# Francisella tularensis rpmD, Large ribosomal subunit protein uL30

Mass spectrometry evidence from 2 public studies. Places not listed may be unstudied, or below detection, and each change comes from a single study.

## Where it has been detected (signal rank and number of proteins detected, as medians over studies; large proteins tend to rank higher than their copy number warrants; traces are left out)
- cultured cells: rank 550 of 1300 (1 study)

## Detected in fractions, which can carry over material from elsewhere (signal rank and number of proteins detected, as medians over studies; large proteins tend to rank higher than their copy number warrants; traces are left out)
- cultured cells, membranes: rank 73 of 1100 (1 study)

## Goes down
- membrane-enriched fraction of Francisella tularensis subsp. novicida U112 cultures; lpxD1 null mutant vs wild type, both at 21 °C: 2-fold (n=3)
- membrane-enriched fraction of Francisella tularensis subsp. novicida U112 cultures; lpxD1 null mutant vs wild type, both at 25 °C: 1.9-fold (n=3)